# Metalloproteinase inhibitor 2 (Timp2) in Mus musculus

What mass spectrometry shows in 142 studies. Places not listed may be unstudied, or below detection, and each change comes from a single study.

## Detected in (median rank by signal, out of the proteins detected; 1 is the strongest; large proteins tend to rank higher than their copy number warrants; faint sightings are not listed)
cerebrospinal fluid	#170 of 1100 (7 studies, 140 to 330)
amniotic fluid	#180 of 530 (1 study)
blood serum	#350 of 840 (3 studies, 280 to 740)
urine	#460 of 1300 (2 studies, 330 to 590)
ascites	#520 of 1500 (2 studies, 410 to 630)
tendon	#1100 of 3000 (2 studies, 940 to 1200)
blood plasma	#610 of 960 (6 studies, 300 to 920)
saliva	#1100 of 2700 (1 study)
lymph node fibroblastic reticular cells	#1200 of 2800 (1 study)
skin fibroblasts	#1700 of 5400 (1 study)
tenocytes	#2000 of 6200 (1 study)
synovial fluid	#1200 of 2000 (1 study)
lung fibroblasts	#2400 of 7100 (1 study)
peritoneal macrophages	#2300 of 6800 (1 study)
lung neutrophils	#1900 of 3800 (1 study)
blood myeloid cells	#2400 of 6000 (1 study)
cortico-hippocampal neurons	#2000 of 3800 (1 study)
calvarial osteoblasts	#2200 of 4800 (1 study)
cultured hippocampal neurons	#2300 of 4400 (1 study)
thoracic aorta	#3000 of 7900 (1 study)
bone marrow neutrophils	#2200 of 4000 (3 studies, 1300 to 2500)
3T3-L1 adipocytes	#1900 of 3000 (1 study)
NIH-3T3 cells	#2600 of 5300 (4 studies, 2200 to 3900)
hippocampus	#3100 of 6800 (5 studies, 2400 to 5700)
C2C12 cells	#3200 of 7200 (1 study)
pericytes	#2700 of 5000 (1 study)
cortical astrocytes	#3200 of 6500 (1 study)
pancreatic cancer cells	#3300 of 7100 (1 study)
striatum	#3500 of 7800 (3 studies, 1600 to 5200)
cortex	#3300 of 6700 (1 study)
hypothalamus	#3500 of 7100 (3 studies, 710 to 4200)
E0771 cells	#3300 of 6000 (1 study)
sciatic nerve	#3600 of 6700 (4 studies, 2700 to 4100)
dorsal root ganglion	#3900 of 7900 (3 studies, 3700 to 4800)
calvaria	#3000 of 4600 (1 study)
nucleus pulposus	#2900 of 4300 (1 study)
thalamus	#4200 of 8800 (1 study)
fibroblasts	#4000 of 7900 (1 study)
embryonic fibroblasts	#3800 of 6800 (12 studies, middle half 2100 to 4600)
podocytes	#4100 of 7400 (1 study)
primary neurons	#4700 of 9200 (1 study)
Hepa 1-6 cells	#4300 of 7800 (1 study)
brain	#4200 of 7300 (4 studies, 3700 to 6100)
prefrontal cortex	#4000 of 6200 (1 study)
primary myoblasts	#4000 of 6000 (1 study)
microglia	#4300 of 7000 (3 studies, 3700 to 5800)
cultured microglia	#4500 of 7000 (1 study)
cerebral cortex	#4700 of 7700 (2 studies, 3800 to 5500)
Th2 cells	#4600 of 7200 (1 study)
hepatoma cells	#5100 of 8600 (1 study)
testis	#4700 of 7200 (1 study)
ML-1 cells	#4900 of 7000 (1 study)
cortical neurons	#5400 of 7700 (2 studies, 4800 to 6000)
BV-2 cells	#5600 of 8100 (1 study)

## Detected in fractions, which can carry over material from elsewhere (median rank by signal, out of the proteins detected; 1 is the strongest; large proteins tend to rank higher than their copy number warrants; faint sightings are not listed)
prostate organoids, culture medium	#8 of 310 (1 study)
brain endothelial cells, culture medium	#25 of 2000 (1 study)
pancreatic cancer cell lines, culture medium	#19 of 650 (1 study)
pancreatic cancer cells, culture medium	#48 of 2800 (1 study)
cardiac fibroblasts, culture medium	#6 of 34 (1 study)
cortical cultures, culture medium	#55 of 2500 (1 study)
reprogrammed hepatocytes, culture medium	#54 of 1700 (1 study)
9091 pancreatic cancer cells, culture medium	#92 of 2700 (1 study)
8661 pancreatic cancer cells, culture medium	#100 of 2600 (1 study)
MC38 cells, culture medium	#96 of 1800 (1 study)
primary neurons, culture medium	#53 of 470 (1 study)
3T3-J2 fibroblasts, culture medium	#83 of 1100 (1 study)
keratinocytes, culture medium	#48 of 330 (1 study)
fibroblasts, culture medium	#120 of 1900 (2 studies, 99 to 140)
embryonic fibroblasts, culture medium	#140 of 2300 (2 studies, 50 to 230)
Melan-a cells, culture medium	#93 of 850 (1 study)
dermal fibroblasts, culture medium	#74 of 510 (3 studies, 28 to 86)
astrocytes, culture medium	#190 of 3400 (1 study)
Tm1 cells, culture medium	#110 of 940 (1 study)
cortical cultures, culture medium (Mus musculus with Human alphaherpesvirus 1)	#230 of 2600 (1 study)
cancer-associated fibroblasts, culture medium	#280 of 3400 (1 study)
C2C12 myotubes, culture medium	#200 of 1200 (1 study)
bone marrow neutrophils, neutrophil extracellular traps (Mus musculus with SFTS virus)	#410 of 4200 (1 study)
SCLC cells, extracellular vesicles	#360 of 2300 (1 study)
Renca cells, extracellular vesicles	#240 of 840 (1 study)
gonadal white adipocytes, culture medium	#1000 of 6900 (1 study)

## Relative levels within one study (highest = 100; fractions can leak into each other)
septum 100, tectum 99, striatum 83, olfactory bulb 49, down to cerebellum 12
fractions of 4T1 cells: motile vesicles 100, blebbisomes 29, 2800 g pellet 25, small extracellular vesicles 22, down to large extracellular vesicles 16

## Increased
low-quality vs standard-quality feeder layer, medium at 6 h, in conditioned medium of lethally irradiated mouse 3T3-J2 fibroblast feeder cells: 2.3× (n=3)
low-quality vs standard-quality feeder layer, medium at 16 h, in conditioned medium of lethally irradiated mouse 3T3-J2 fibroblast feeder cells: 1.7× (n=3)
insulin (10 nM, 6 h) vs untreated, in conditioned serum-free medium of differentiated C2C12 myotubes: 2.2× (n=5)
Acly shRNA knockdown vs control, in mouse C3H10T1/2 cells: 2.5× (n=3)
D-alpha-hydroxybutyrate vs control, in activated CD8+ T cells isolated from spleen and lymph nodes of mice: quantified only in DAHB (n=3)
Ctu1 knockout vs control, both with 50 nM rapamycin, in mouse EPP2 pancreatic cancer cells with doxycycline-induced Cas9: 2× (n=5)
Elp3 knockout vs control, both with 50 nM rapamycin, in mouse EPP2 pancreatic cancer cells with doxycycline-induced Cas9: 2.1× (n=5)
50 nM rapamycin (40 h) vs DMSO in Ctu1 knockout cells, in mouse EPP2 pancreatic cancer cells with doxycycline-induced Cas9: 2× (n=5)
50 nM rapamycin (40 h) vs DMSO in Elp3 knockout cells, in mouse EPP2 pancreatic cancer cells with doxycycline-induced Cas9: 2.1× (n=5)
6-AN/Cys@ZIF-8 (24 h) vs untreated, in mouse Hepa1-6 hepatoma cells: 2.8× (n=4)
liver-specific Uox knockout vs control, in kidney of mice with hepatocyte-specific Uox deletion and control mice: 2.2× (n=6)
bleomycin-induced fibrosis at day 28 vs healthy day 0, in lung tissue of mice: 1.7× (n=4)
bleomycin (21 days) vs PBS, in wild type, in lung of adult C57BL/6J mice: 1.5× (n=3)
ERK inhibitor (24 h) vs DMSO, in primary myoblasts isolated from mouse gastrocnemius muscle and expanded in culture: 2.7× (n=3)
smooth muscle-specific LRP1 knockout vs wild type, in superior mesenteric artery of 14-week-old mice: 5.2× (n=4)
female vs male, in aged mice, in tear fluid of C57BL/6 mice: 2.6× (n=9)
NHWD870 (4 mg/kg, 3 weeks) vs untreated, in testis of six-week-old male C57 mice: 1.9× (n=3)
proximal tubule megalin deletion vs Cre-negative control, before cardiac arrest and CPR, in 24 h urine collections from adult LRP2(fl/fl);apoE-Cre mice: 6.4× (n=2)

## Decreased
trametinib plus nintedanib (3 days) vs untreated, in secreted proteins in concentrated culture supernatant of mouse 9091 pancreatic cancer cells: 2.1× (n=3)
trametinib plus nintedanib (7 days) vs untreated, in secreted proteins in concentrated culture supernatant of mouse 9091 pancreatic cancer cells: 2× (n=3)
12 days after Trypanosoma brucei brucei infection vs before infection, in control Black mice, in blood plasma of C57BL/6 (Black) mice: 8.2× (n=3)
12 days after Trypanosoma brucei brucei infection vs before infection, in haptoglobin-knockout mice, in blood plasma of haptoglobin-knockout mice: 3.3× (n=3)
Candida albicans infection (5 days) vs PBS injection, in flow-sorted bone marrow neutrophils of adult mice: 1.8× (n=3)
4 weeks vs 1 week of age, in brain of C57BL/6J mice: 1.5× (n=9)
1 µM angiotensin II vs control, in small extracellular vesicles from mouse brain endothelial cells: 1.5× (n=3)
day 3 vs day 0 of reprogramming, wild-type, in mouse embryonic fibroblasts and early iPSC colonies during reprogramming with Yamanaka factors: 3.3× (n=3)
day 3 vs day 0 of reprogramming, CYLD-deficient, in mouse embryonic fibroblasts and early iPSC colonies during reprogramming with Yamanaka factors: 2.9× (n=3)
200 nM halofuginone (5 h) vs untreated, in eIF2α S/S cells, in mouse embryonic fibroblasts with wild-type eIF2α (S/S): 1.4× (n=2)
200 nM halofuginone (5 h) vs untreated, in eIF2α A/A cells, in mouse embryonic fibroblasts with non-phosphorylatable eIF2α (S51A, A/A): 1.4× (n=2)
medium from Atg7 knockout adipocytes vs medium from wild type adipocytes, both on high-fat diet, in medium conditioned for 24 h by gonadal white adipose tissue adipocytes from high-fat-diet-fed mice: 2.8× (n=4)
wild-type Citrobacter rodentium infection vs uninfected, in intestinal epithelial cells isolated from the colon of mice: 1.6× (n=2)
day 21 vs day 7 of osteogenic differentiation, in matrix vesicles isolated from extracellular matrix of MC3T3-E1 mouse osteoblast cultures: 1.6× (n=3)
Ndufs4 knockout vs non-targeting control, in allograft tumors of mouse melanoma cells grown in C57BL/6 mice: 1.5× (n=4)
siRNA knockdown vs negative control siRNA, in cultured NG2-positive pericytes from mouse skin: 1.6× (n=3)
pathogenic Th2 (TSLP + anti-GITR) vs classical Th2 polarisation, in HDAC1 knockout cells, in in vitro polarised CD4+ T cells from spleen and lymph nodes of mice: 1.7× (n=4)

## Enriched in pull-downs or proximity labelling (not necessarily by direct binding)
ATG7(2) pull-down vs empty vector pull-down, in anti-FLAG pull-downs from Atg7 knockout mouse embryonic fibroblasts: quantified only in ATG7(2) bait (n=3)

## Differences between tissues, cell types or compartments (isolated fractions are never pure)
MoVes vs small EVs, in extracellular vesicles from mouse 4T1 breast cancer cells: 4.9× higher (n=3)
MoVes vs large EVs, in extracellular vesicles from mouse 4T1 breast cancer cells: 5.5× higher (n=3)
cerebellum vs frontal cortex, in Mus musculus: 2.9× lower (n=8)